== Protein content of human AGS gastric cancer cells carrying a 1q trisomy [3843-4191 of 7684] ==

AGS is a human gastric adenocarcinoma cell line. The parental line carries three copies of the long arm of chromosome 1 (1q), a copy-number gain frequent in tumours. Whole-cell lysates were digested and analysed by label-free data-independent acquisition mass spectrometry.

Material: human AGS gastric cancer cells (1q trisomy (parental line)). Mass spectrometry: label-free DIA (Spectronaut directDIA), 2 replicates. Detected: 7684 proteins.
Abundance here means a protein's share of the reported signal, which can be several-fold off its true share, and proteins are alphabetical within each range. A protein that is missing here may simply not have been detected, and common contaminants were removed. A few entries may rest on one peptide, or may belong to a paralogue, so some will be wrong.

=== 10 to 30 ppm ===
gene,accession,protein
AAMDC,Q9H7C9,Mth938 domain-containing protein
AAR2,Q9Y312,Protein AAR2 homolog
AARSD1,Q9BTE6,Alanyl-tRNA editing protein Aarsd1
AATF,Q9NY61,Protein AATF
ABCB7,O75027,"Iron-sulfur clusters transporter ABCB7, mitochondrial"
ABCB8,Q9NUT2,Mitochondrial potassium channel ATP-binding subunit
ABHD16A,O95870,Phosphatidylserine lipase ABHD16A
ABI2,Q9NYB9,Abl interactor 2
ACAD8,Q9UKU7,"Isobutyryl-CoA dehydrogenase, mitochondrial"
ACADS,P16219,"Short-chain specific acyl-CoA dehydrogenase, mitochondrial"
ACBD6,Q9BR61,Acyl-CoA-binding domain-containing protein 6
ACOT1,Q86TX2,Acyl-coenzyme A thioesterase 1
ACOX3,O15254,Peroxisomal acyl-coenzyme A oxidase 3
AFF4,Q9UHB7,AF4/FMR2 family member 4
AGPAT5,Q9NUQ2,1-acyl-sn-glycerol-3-phosphate acyltransferase epsilon
AKAP13,Q12802,A-kinase anchor protein 13
AKAP9,Q99996,A-kinase anchor protein 9
ALDH5A1,P51649,"Succinate-semialdehyde dehydrogenase, mitochondrial"
ANAPC2,Q9UJX6,Anaphase-promoting complex subunit 2
ANKLE2,Q86XL3,Ankyrin repeat and LEM domain-containing protein 2
ANKZF1,Q9H8Y5,tRNA endonuclease ANKZF1
APBB1,O00213,Amyloid beta precursor protein binding family B member 1
APLP2,Q06481,Amyloid beta precursor like protein 2
ARHGAP12,Q8IWW6,Rho GTPase-activating protein 12
ARHGAP5,Q13017,Rho GTPase-activating protein 5
ARIH2,O95376,E3 ubiquitin-protein ligase ARIH2
ARL2,P36404,ADP-ribosylation factor-like protein 2
ASB6,Q9NWX5,Ankyrin repeat and SOCS box protein 6
ASF1B,Q9NVP2,Histone chaperone ASF1B
ATXN2,Q99700,Ataxin-2
AURKA,O14965,Aurora kinase A
AURKAIP1,Q9NWT8,Small ribosomal subunit protein mS38
AVL9,Q8NBF6,Late secretory pathway protein AVL9 homolog
BAZ1A,Q9NRL2,Bromodomain adjacent to zinc finger domain protein 1A
BAZ1B,Q9UIG0,Tyrosine-protein kinase BAZ1B
BCAR1,P56945,Breast cancer anti-estrogen resistance protein 1
BCKDHA,P12694,"2-oxoisovalerate dehydrogenase subunit alpha, mitochondrial"
BCKDHB,P21953,"2-oxoisovalerate dehydrogenase subunit beta, mitochondrial"
BCL7C,Q8WUZ0,B-cell CLL/lymphoma 7 protein family member C
BET1L,Q9NYM9,BET1-like protein
BLOC1S2,Q6QNY1,Biogenesis of lysosome-related organelles complex 1 subunit 2
BLOC1S4,Q9NUP1,Biogenesis of lysosome-related organelles complex 1 subunit 4
BOD1L1,Q8NFC6,Biorientation of chromosomes in cell division protein 1-like 1
BOLA3,Q53S33,BolA-like protein 3
BRCC3,P46736,Lys-63-specific deubiquitinase BRCC36
BUD13,Q9BRD0,BUD13 homolog
C11orf54,Q9H0W9,Ester hydrolase C11orf54
CBS,P35520,Cystathionine beta-synthase
CC2D1B,Q5T0F9,Coiled-coil and C2 domain-containing protein 1B
CCDC25,Q86WR0,Coiled-coil domain-containing protein 25
CCDC50,Q8IVM0,Coiled-coil domain-containing protein 50
CCND2,P30279,G1/S-specific cyclin-D2
CCNH,P51946,Cyclin-H
CD276,Q5ZPR3,CD276 antigen
CD63,P08962,CD63 antigen
CDC23,Q9UJX2,Cell division cycle protein 23 homolog
CHD1,O14646,Chromodomain-helicase-DNA-binding protein 1
CHM,P24386,Rab proteins geranylgeranyltransferase component A 1
CLIC3,O95833,Chloride intracellular channel protein 3
CLIC6,Q96NY7,Chloride intracellular channel protein 6
CLPTM1L,Q96KA5,Lipid scramblase CLPTM1L
CMTR1,Q8N1G2,Cap-specific mRNA (nucleoside-2'-O-)-methyltransferase 1
CNOT3,O75175,CCR4-NOT transcription complex subunit 3
CNOT7,Q9UIV1,CCR4-NOT transcription complex subunit 7
COG1,Q8WTW3,Conserved oligomeric Golgi complex subunit 1
COG2,Q14746,Conserved oligomeric Golgi complex subunit 2
COG6,Q9Y2V7,Conserved oligomeric Golgi complex subunit 6
COMMD10,Q9Y6G5,COMM domain-containing protein 10
COMMD5,Q9GZQ3,COMM domain-containing protein 5
COMMD8,Q9NX08,COMM domain-containing protein 8
COX6A1,P12074,"Cytochrome c oxidase subunit 6A1, mitochondrial"
CPQ,Q9Y646,Carboxypeptidase Q
CPS1,P31327,"Carbamoyl-phosphate synthase [ammonia], mitochondrial"
CREB1,P16220,Cyclic AMP-responsive element-binding protein 1
CRIPT,Q9P021,Cysteine-rich PDZ-binding protein
CRTC1,Q6UUV9,CREB-regulated transcription coactivator 1
CSNK1G1,Q9HCP0,Casein kinase I isoform gamma-1
CSTF2T,Q9H0L4,Cleavage stimulation factor subunit 2 tau variant
CUX1,Q13948,Protein CASP
CWC22,Q9HCG8,Pre-mRNA-splicing factor CWC22 homolog
DAP,P51397,Death-associated protein 1
DCUN1D5,Q9BTE7,DCN1-like protein 5
DDX51,Q8N8A6,ATP-dependent RNA helicase DDX51
DGKA,P23743,Diacylglycerol kinase alpha
DICER1,Q9UPY3,Endoribonuclease Dicer
DIP2B,Q9P265,Disco-interacting protein 2 homolog B
DMAP1,Q9NPF5,DNA methyltransferase 1-associated protein 1
DNAH8,Q96JB1,Dynein axonemal heavy chain 8
DNAJB2,P25686,DnaJ homolog subfamily B member 2
DOCK6,Q96HP0,Dedicator of cytokinesis protein 6
DOLPP1,Q86YN1,Dolichyldiphosphatase 1
DPCD,Q9BVM2,Protein DPCD
DVL2,O14641,Segment polarity protein dishevelled homolog DVL-2
EBAG9,O00559,Receptor-binding cancer antigen expressed on SiSo cells
ECE1,P42892,Endothelin-converting enzyme 1
EHBP1,Q8NDI1,EH domain-binding protein 1
EHMT1,Q9H9B1,Histone-lysine N-methyltransferase EHMT1
ENDOG,Q14249,"Endonuclease G, mitochondrial"
ENPP4,Q9Y6X5,Bis(5'-adenosyl)-triphosphatase ENPP4
EPB41L3,Q9Y2J2,Band 4.1-like protein 3
EPB41L5,Q9HCM4,Band 4.1-like protein 5
ERAP2,Q6P179,Endoplasmic reticulum aminopeptidase 2
ERC1,Q8IUD2,ELKS/Rab6-interacting/CAST family member 1
ERCC6L,Q2NKX8,DNA excision repair protein ERCC-6-like
ERGIC2,Q96RQ1,Endoplasmic reticulum-Golgi intermediate compartment protein 2
ERLEC1,Q96DZ1,Endoplasmic reticulum lectin 1
ERLIN1,O75477,Erlin-1
F8A1,P23610,40-kDa huntingtin-associated protein
FAM133B,Q5BKY9,Protein FAM133B
FASTKD2,Q9NYY8,"FAST kinase domain-containing protein 2, mitochondrial"
FCHO2,Q0JRZ9,F-BAR domain only protein 2
FKBP15,Q5T1M5,FK506-binding protein 15
FLYWCH2,Q96CP2,FLYWCH family member 2
FN1,P02751,Fibronectin
FNBP4,Q8N3X1,Formin-binding protein 4
FNDC3B,Q53EP0,Fibronectin type III domain-containing protein 3B
FOXRED1,Q96CU9,FAD-dependent oxidoreductase domain-containing protein 1
FRG1,Q14331,Protein FRG1
FRYL,O94915,Protein furry homolog-like
FUNDC2,Q9BWH2,FUN14 domain-containing protein 2
FXN,Q16595,"Frataxin, mitochondrial"
GALNT6,Q8NCL4,Polypeptide N-acetylgalactosaminyltransferase 6
GAN,Q9H2C0,Gigaxonin
GAS7,O60861,Growth arrest-specific protein 7
GATA6,Q92908,Transcription factor GATA-6
GDA,Q9Y2T3,Guanine deaminase
GEMIN6,Q8WXD5,Gem-associated protein 6
GLRX,P35754,Glutaredoxin-1
GOLPH3,Q9H4A6,Golgi phosphoprotein 3
GOSR1,O95249,Golgi SNAP receptor complex member 1
GPALPP1,Q8IXQ4,GPALPP motifs-containing protein 1
GPATCH4,Q5T3I0,G patch domain-containing protein 4
GPATCH8,Q9UKJ3,G patch domain-containing protein 8
GPX8,Q8TED1,Probable glutathione peroxidase 8
GRN,P28799,Progranulin
GSDMD,P57764,Gasdermin-D
GTF2E2,P29084,Transcription initiation factor IIE subunit beta
GTF3C3,Q9Y5Q9,General transcription factor 3C polypeptide 3
GTPBP6,O43824,Putative GTP-binding protein 6
GTSE1,Q9NYZ3,G2 and S phase-expressed protein 1
GULP1,Q9UBP9,PTB domain-containing engulfment adapter protein 1
HDAC7,Q8WUI4,Histone deacetylase 7
HEATR5A,Q86XA9,HEAT repeat-containing protein 5A
HECTD3,Q5T447,E3 ubiquitin-protein ligase HECTD3
HIGD2A,Q9BW72,"HIG1 domain family member 2A, mitochondrial"
HIRIP3,Q9BW71,HIRA-interacting protein 3
HSPA13,P48723,Heat shock 70 kDa protein 13
ID1,P41134,DNA-binding protein inhibitor ID-1
IFT27,Q9BW83,Intraflagellar transport protein 27 homolog
ILVBL,A1L0T0,2-hydroxyacyl-CoA lyase 2
INTS13,Q9NVM9,Integrator complex subunit 13
INTS5,Q6P9B9,Integrator complex subunit 5
INTS9,Q9NV88,Integrator complex subunit 9
ISCU,Q9H1K1,Iron-sulfur cluster assembly enzyme ISCU
ITFG1,Q8TB96,T-cell immunomodulatory protein
ITGA10,O75578,Integrin alpha-10
ITM2B,Q9Y287,Integral membrane protein 2B
ITSN2,Q9NZM3,Intersectin-2
IVNS1ABP,Q9Y6Y0,Influenza virus NS1A-binding protein
JAGN1,Q8N5M9,Protein jagunal homolog 1
KIF14,Q15058,Kinesin-like protein KIF14
KIFC1,Q9BW19,Kinesin-like protein KIFC1
KRI1,Q8N9T8,Protein KRI1 homolog
KYAT3,Q6YP21,Kynurenine--oxoglutarate transaminase 3
LAMA3,Q16787,Laminin subunit alpha-3
LAMTOR2,Q9Y2Q5,Ragulator complex protein LAMTOR2
LCMT1,Q9UIC8,Leucine carboxyl methyltransferase 1
LGALS8,O00214,Galectin-8
LLGL2,Q6P1M3,LLGL scribble cell polarity complex component 2
LLPH,Q9BRT6,Protein LLP homolog
LNPK,Q9C0E8,Endoplasmic reticulum junction formation protein lunapark
LPCAT4,Q643R3,Lysophospholipid acyltransferase LPCAT4
LRRC57,Q8N9N7,Leucine-rich repeat-containing protein 57
LRRC8A,Q8IWT6,Volume-regulated anion channel subunit LRRC8A
LZTFL1,Q9NQ48,Leucine zipper transcription factor-like protein 1
MAEA,Q7L5Y9,E3 ubiquitin-protein transferase MAEA
MAGEA4,P43358,Melanoma-associated antigen 4
MAP3K20,Q9NYL2,Mitogen-activated protein kinase kinase kinase 20
MAPK10,P53779,Mitogen-activated protein kinase 10
MAPKAPK2,P49137,MAP kinase-activated protein kinase 2
MARCHF5,Q9NX47,E3 ubiquitin-protein ligase MARCHF5
MBIP,Q9NS73,MAP3K12-binding inhibitory protein 1
MBNL2,Q5VZF2,Muscleblind-like protein 2
MEA1,Q16626,Male-enhanced antigen 1
MED14,O60244,Mediator of RNA polymerase II transcription subunit 14
MED15,Q96RN5,Mediator of RNA polymerase II transcription subunit 15
MED16,Q9Y2X0,Mediator of RNA polymerase II transcription subunit 16
MED17,Q9NVC6,Mediator of RNA polymerase II transcription subunit 17
MELTF,P08582,Melanotransferrin
MGAT3,Q09327,"Beta-1,4-mannosyl-glycoprotein 4-beta-N-acetylglucosaminyltransferase"
MIA2,Q96PC5,Melanoma inhibitory activity protein 2
MICAL3,Q7RTP6,[F-actin]-monooxygenase MICAL3
MICOS13,Q5XKP0,MICOS complex subunit MIC13
MIEF1,L0R8F8,Mitochondrial ribosome and complex I assembly factor AltMIEF1
MOCS2,O96033,Molybdopterin synthase sulfur carrier subunit
MORC3,Q14149,MORC family CW-type zinc finger protein 3
MRM3,Q9HC36,"rRNA methyltransferase 3, mitochondrial"
MRPS18A,Q9NVS2,Large ribosomal subunit protein mL66
MT-CYB,P00156,Cytochrome b
MTFP1,Q9UDX5,Mitochondrial fission process protein 1
MTMR2,Q13614,"Phosphatidylinositol-3,5-bisphosphate 3-phosphatase MTMR2"
MYO18A,Q92614,Unconventional myosin-XVIIIa
NCOR1,O75376,Nuclear receptor corepressor 1
NCOR2,Q9Y618,Nuclear receptor corepressor 2
NDC80,O14777,Kinetochore protein NDC80 homolog
NDUFA7,O95182,NADH dehydrogenase [ubiquinone] 1 alpha subcomplex subunit 7
NDUFAF7,Q7L592,"Protein arginine methyltransferase NDUFAF7, mitochondrial"
NDUFB5,O43674,"NADH dehydrogenase [ubiquinone] 1 beta subcomplex subunit 5, mitochondrial"
NEDD1,Q8NHV4,Protein NEDD1
NEDD4L,Q96PU5,E3 ubiquitin-protein ligase NEDD4-like
NGLY1,Q96IV0,Peptide-N(4)-(N-acetyl-beta-glucosaminyl)asparagine amidase
NNMT,P40261,Nicotinamide N-methyltransferase
NSUN4,Q96CB9,5-cytosine rRNA methyltransferase NSUN4
NUF2,Q9BZD4,Kinetochore protein Nuf2
NUMBL,Q9Y6R0,Numb-like protein
OAS1,P00973,2'-5'-oligoadenylate synthase 1
ORC3,Q9UBD5,Origin recognition complex subunit 3
OTUD6B,Q8N6M0,Deubiquitinase OTUD6B
OXCT1,P55809,"Succinyl-CoA:3-ketoacid coenzyme A transferase 1, mitochondrial"
PCDH1,Q08174,Protocadherin-1
PCID2,Q5JVF3,PCI domain-containing protein 2
PDCL,Q13371,Phosducin-like protein
PDP2,Q9P2J9,"[Pyruvate dehydrogenase [acetyl-transferring]]-phosphatase 2, mitochondrial"
PHC2,Q8IXK0,Polyhomeotic-like protein 2
PHF20L1,A8MW92,PHD finger protein 20-like protein 1
PIGK,Q92643,GPI-anchor transamidase
PIGU,Q9H490,GPI-anchor transamidase component PIGU
PIK3R1,P27986,Phosphatidylinositol 3-kinase regulatory subunit alpha
PIP4P1,Q86T03,"Type 1 phosphatidylinositol 4,5-bisphosphate 4-phosphatase"
PKP2,Q99959,Plakophilin-2
PKP4,Q99569,Plakophilin-4
PLA2G4A,P47712,Cytosolic phospholipase A2
PLEKHA1,Q9HB21,Pleckstrin homology domain-containing family A member 1
PLOD2,O00469,"Procollagen-lysine,2-oxoglutarate 5-dioxygenase 2"
POLA2,Q14181,DNA polymerase alpha subunit B
POLR1E,Q9GZS1,DNA-directed RNA polymerase I subunit RPA49
POLR2J,P52435,DNA-directed RNA polymerase II subunit RPB11-a
POLR3B,Q9NW08,DNA-directed RNA polymerase III subunit RPC2
POP4,O95707,Ribonuclease P protein subunit p29
POU2F1,P14859,"POU domain, class 2, transcription factor 1"
PPAN,Q9NQ55,Suppressor of SWI4 1 homolog
PPHLN1,Q8NEY8,Periphilin-1
PRC1,O43663,Protein regulator of cytokinesis 1
PRKAA1,Q13131,5'-AMP-activated protein kinase catalytic subunit alpha-1
PRMT3,O60678,Protein arginine N-methyltransferase 3
PRPS1,P60891,Ribose-phosphate pyrophosphokinase 1
PSMG3,Q9BT73,Proteasome assembly chaperone 3
PTDSS2,Q9BVG9,Phosphatidylserine synthase 2
PTP4A2,Q12974,Protein tyrosine phosphatase type IVA 2
PTPMT1,Q8WUK0,Phosphatidylglycerophosphatase and protein-tyrosine phosphatase 1
PTPN2,P17706,Tyrosine-protein phosphatase non-receptor type 2
QPCTL,Q9NXS2,Glutaminyl-peptide cyclotransferase-like protein
QPRT,Q15274,Nicotinate-nucleotide pyrophosphorylase [carboxylating]
QRICH1,Q2TAL8,Transcriptional regulator QRICH1
RAB27A,P51159,Ras-related protein Rab-27A
RAB27B,O00194,Ras-related protein Rab-27B
RAB32,Q13637,Ras-related protein Rab-32
RACGAP1,Q9H0H5,Rac GTPase-activating protein 1
RALBP1,Q15311,RalA-binding protein 1
RAP1A,P62834,Ras-related protein Rap-1A
RASA1,P20936,Ras GTPase-activating protein 1
RB1,P06400,Retinoblastoma-associated protein
RBM5,P52756,RNA-binding protein 5
RNF213,Q63HN8,E3 ubiquitin-protein ligase RNF213
RPL26L1,Q9UNX3,Ribosomal protein uL24-like
RPS6KA4,O75676,Ribosomal protein S6 kinase alpha-4
RPS6KC1,Q96S38,Ribosomal protein S6 kinase delta-1
RPUSD3,Q6P087,Mitochondrial mRNA pseudouridine synthase RPUSD3
RSL24D1,Q9UHA3,Probable ribosome biogenesis protein RLP24
RSRC2,Q7L4I2,Arginine/serine-rich coiled-coil protein 2
SCARB1,Q8WTV0,Scavenger receptor class B member 1
SCFD2,Q8WU76,Sec1 family domain-containing protein 2
SELENOM,Q8WWX9,Selenoprotein M
SERPINB9,P50453,Serpin B9
SERPING1,P05155,Plasma protease C1 inhibitor
SFSWAP,Q12872,"Splicing factor, suppressor of white-apricot homolog"
SLC12A9,Q9BXP2,Solute carrier family 12 member 9
SLC1A4,P43007,Neutral amino acid transporter A
SLC20A2,Q08357,Sodium-dependent phosphate transporter 2
SLC25A12,O75746,"Electrogenic aspartate/glutamate antiporter SLC25A12, mitochondrial"
SLC35A2,P78381,UDP-galactose translocator
SLC35A4,L0R6Q1,SLC35A4 upstream open reading frame protein
SLC35E1,Q96K37,Solute carrier family 35 member E1
SLC67A1,Q96BI1,Solute carrier family 67 member A1
SLC7A1,P30825,High affinity cationic amino acid transporter 1
SNF8,Q96H20,Vacuolar-sorting protein SNF8
SOD2,P04179,"Superoxide dismutase [Mn], mitochondrial"
SPAST,Q9UBP0,Spastin
SPATS2L,Q9NUQ6,SPATS2-like protein
SPOUT1,Q5T280,28S rRNA (uridine-N(3))-methyltransferase
SREK1,Q8WXA9,Splicing regulatory glutamine/lysine-rich protein 1
SSH3,Q8TE77,Protein phosphatase Slingshot homolog 3
SSR3,Q9UNL2,Translocon-associated protein subunit gamma
ST14,Q9Y5Y6,Suppressor of tumorigenicity 14 protein
STBD1,O95210,Starch-binding domain-containing protein 1
STX10,O60499,Syntaxin-10
STX18,Q9P2W9,Syntaxin-18
SUZ12,Q15022,Polycomb protein SUZ12
SYVN1,Q86TM6,E3 ubiquitin-protein ligase synoviolin
SZRD1,Q7Z422,SUZ RNA-binding domain-containing
TAP2,Q03519,Antigen peptide transporter 2
TAPBP,O15533,Tapasin
TBC1D23,Q9NUY8,TBC1 domain family member 23
TBK1,Q9UHD2,Serine/threonine-protein kinase TBK1
TCEAL4,Q96EI5,Transcription elongation factor A protein-like 4
TEAD1,P28347,Transcriptional enhancer factor TEF-1
TGOLN2,O43493,Trans-Golgi network integral membrane protein 2
THEM4,Q5T1C6,Acyl-coenzyme A thioesterase THEM4
THOC5,Q13769,THO complex subunit 5
TIMM22,Q9Y584,Mitochondrial import inner membrane translocase subunit Tim22
TIMM8B,Q9Y5J9,Mitochondrial import inner membrane translocase subunit Tim8 B
TMEM106B,Q9NUM4,Transmembrane protein 106B
TMEM14C,Q9P0S9,Transmembrane protein 14C
TMEM260,Q9NX78,Protein O-mannosyl-transferase TMEM260
TMEM51,Q9NW97,Transmembrane protein 51
TMEM63B,Q5T3F8,Mechanosensitive cation channel TMEM63B
TMEM87B,Q96K49,Transmembrane protein 87B
TMEM9,Q9P0T7,Proton-transporting V-type ATPase complex assembly regulator TMEM9
TOR1B,O14657,Torsin-1B
TRABD,Q9H4I3,TraB domain-containing protein
TRIM56,Q9BRZ2,E3 ubiquitin-protein ligase TRIM56
TRIOBP,Q9H2D6,TRIO and F-actin-binding protein
TRPM4,Q8TD43,Transient receptor potential cation channel subfamily M member 4
TSC2,P49815,Tuberin
TSC22D2,O75157,TSC22 domain family protein 2
TSPAN1,O60635,Tetraspanin-1
TSPAN13,O95857,Tetraspanin-13
UBE2G1,P62253,Ubiquitin-conjugating enzyme E2 G1
UBR5,O95071,E3 ubiquitin-protein ligase UBR5
UHRF2,Q96PU4,E3 ubiquitin-protein ligase UHRF2
UNC119B,A6NIH7,Protein unc-119 homolog B
USP19,O94966,Ubiquitin carboxyl-terminal hydrolase 19
USP4,Q13107,Ubiquitin carboxyl-terminal hydrolase 4
USP48,Q86UV5,Ubiquitin carboxyl-terminal hydrolase 48
VAC14,Q08AM6,Protein VAC14 homolog
VIPAS39,Q9H9C1,Spermatogenesis-defective protein 39 homolog
VPS26C,O14972,Vacuolar protein sorting-associated protein 26C
VPS35L,Q7Z3J2,VPS35 endosomal protein-sorting factor-like
WASHC2C,Q9Y4E1,WASH complex subunit 2C
WASHC5,Q12768,WASH complex subunit 5
WDR48,Q8TAF3,WD repeat-containing protein 48
WWC2,Q6AWC2,Protein WWC2
YIPF6,Q96EC8,Protein YIPF6
YJU2,Q9BW85,Splicing factor YJU2
ZC3H4,Q9UPT8,Zinc finger CCCH domain-containing protein 4
ZC3H7B,Q9UGR2,Zinc finger CCCH domain-containing protein 7B
ZNF638,Q14966,Zinc finger protein 638
ZNF8,P17098,Zinc finger protein 8
ZNG1B,Q8IUF1,Zinc-regulated GTPase metalloprotein activator 1B